**Chlorocebus sabaeus GLS, Glutaminase**

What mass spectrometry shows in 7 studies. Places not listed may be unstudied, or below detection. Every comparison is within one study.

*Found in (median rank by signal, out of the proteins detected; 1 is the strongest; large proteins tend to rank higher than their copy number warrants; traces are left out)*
COS-7 cells — rank 410 of 7900 (1 study)
Vero E6 cells — rank 420 of 5100 (2 studies, 160 to 670)
Vero E6 cells (Chlorocebus sabaeus with Severe acute respiratory syndrome coronavirus 2) — rank 370 of 2900 (6 studies, 180 to 860)